Glucose-6-phosphate isomerase (GPI), Sus scrofa [P08059]

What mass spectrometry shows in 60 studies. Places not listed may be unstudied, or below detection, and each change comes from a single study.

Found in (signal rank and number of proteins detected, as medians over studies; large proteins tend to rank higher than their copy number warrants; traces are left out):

left atrium: #23 of 5200 (1 study)
right atrium: #30 of 5200 (1 study)
left ventricle: #35 of 5000 (1 study)
caudate nucleus: #48 of 5100 (1 study)
right ventricle: #48 of 5000 (1 study)
cerebral cortex: #46 of 4600 (1 study)
monocyte-derived macrophages (Sus scrofa with Suid alphaherpesvirus 1): #13 of 200 (1 study)
kidney: #57 of 3300 (1 study)
triceps brachii muscle: #34 of 950 (1 study)
biceps femoris muscle: #34 of 910 (1 study)
skeletal muscle: #48 of 1800 (4 studies, 34 to 79)
skeletal muscle: #39 of 780 (1 study)
jejunum: #82 of 3500 (1 study)
monocyte-derived macrophages (Sus scrofa with African swine fever virus): #31 of 420 (2 studies, 21 to 41)
stomach pylorus: #84 of 3000 (1 study)
retina: #38 of 610 (3 studies, 22 to 38)
airway leukocytes: #78 of 2400 (1 study)
pancreatic ductal organoids: #160 of 8300 (1 study)
skeletal muscle (upper arm): #72 of 1600 (1 study)
skeletal muscle (thigh): #75 of 1700 (1 study)
vocal fold: #81 of 1600 (1 study)
fermented sausage (Sus scrofa with Lactococcus lactis): #90 of 1900 (1 study)
ileum: #120 of 3300 (1 study)
jejunum: #81 of 1300 (1 study)
jejunum (Sus scrofa domesticus with Porcine epidemic diarrhea virus): #81 of 1300 (1 study)
distal colon: #130 of 3200 (1 study)
duodenum: #140 of 3500 (1 study)
heart left ventricle: #87 of 1300 (1 study)
monocyte-derived macrophages: #40 of 270 (2 studies, 13 to 67)
peripheral blood mononuclear cells: #130 of 2800 (1 study)
adenohypophysis: #130 of 2600 (1 study)
lung lower lobe: #140 of 3200 (1 study)
heart: #110 of 1700 (3 studies, 100 to 170)
cecum: #160 of 3500 (1 study)
lung: #180 of 4200 (2 studies, 170 to 190)
lung upper lobe: #160 of 2900 (1 study)
breast: #140 of 2200 (1 study)
WSL cells: #200 of 3300 (2 studies, 160 to 240)
proximal colon: #210 of 3500 (1 study)
liver: #220 of 3700 (2 studies, 200 to 240)
heart: #130 of 1400 (1 study)
longissimus dorsi muscle: #290 of 5100 (1 study)
muscle satellite cells: #210 of 2700 (1 study)
pancreas: #330 of 6500 (2 studies, 300 to 370)
Sertoli cells: #33 of 59 (1 study)
endometrium: #310 of 5100 (1 study)
anterior pituitary cells: #400 of 6400 (1 study)
liver: #190 of 1500 (1 study)
lung: #260 of 2800 (2 studies, 240 to 280)
artery: #230 of 2100 (1 study)
IPEC-J2 cells: #290 of 2000 (1 study)
small intestine submucosa: #260 of 1300 (1 study)
IPEC-J2 cells (Sus scrofa with Salmonella enterica): #340 of 2100 (1 study)
bladder urothelium: #180 of 490 (1 study)
mandibular alveolar bone: #170 of 400 (1 study)
stomach fundus: #450 of 2400 (1 study)
WSL-R cells: #180 of 390 (1 study)
blood plasma: #350 of 1000 (1 study)
articular cartilage: #280 of 520 (1 study)
sperm: #490 of 1500 (2 studies, 460 to 520)
maxillary alveolar bone: #260 of 430 (1 study)
cerebrospinal fluid: #380 of 740 (1 study)
sperm: #570 of 1700 (1 study)
granulosa cells: #1300 of 3700 (2 studies, 700 to 1900)
glomerulus: #840 of 1400 (1 study)

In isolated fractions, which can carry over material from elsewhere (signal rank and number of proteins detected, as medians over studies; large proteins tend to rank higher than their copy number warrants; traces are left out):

kidney, cytosol: #68 of 1600 (1 study)
gastric parietal cells, tubulovesicles: #110 of 2400 (1 study)
gastric parietal cells, stimulation-associated vesicles: #110 of 2400 (1 study)
meat exudate, peptides below 10 kDa: #23 of 99 (1 study)
liver, cytosol: #160 of 1300 (1 study)
seminal plasma, extracellular vesicles: #210 of 1500 (4 studies, 140 to 310)
artery, decellularized extracellular matrix: #390 of 2400 (1 study)
liver, microsomes: #330 of 1600 (1 study)
liver, microsomes: #430 of 1800 (1 study)

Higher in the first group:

abdominal sepsis with early APRV vs sham laparotomy, in blood plasma of female Yorkshire pigs depleted of abundant proteins, 36 h into the experiment: 3x (n=4)
postnatal day 28 vs adult, in liver microsomes of Göttingen minipigs: 2.2x (n=4)
born to hyperglycemic mothers vs born to normoglycemic mothers, in liver of 3-day-old wild-type piglets: 1.5x (n=9)
6 months vs 0 months old, large-body Lijiang pigs, in longissimus dorsi muscle of large-body Lijiang pigs: 25x (n=3)
6 months vs 0 months old, small-body Lijiang pigs, in longissimus dorsi muscle of small-body Lijiang pigs: 15x (n=3)

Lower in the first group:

DMD exon 52 deletion vs wild type, younger than 1 week, in skeletal muscle of domestic pigs: 2.4x (n=4)
DMD exon 52 deletion vs wild type, 4 months old, in skeletal muscle of domestic pigs: 1.6x (n=4)
Duchenne muscular dystrophy model (DMD exon 52 deletion) vs wild type, in skeletal muscle (tibialis cranialis) of 3.5-month-old pigs: 2x (n=3)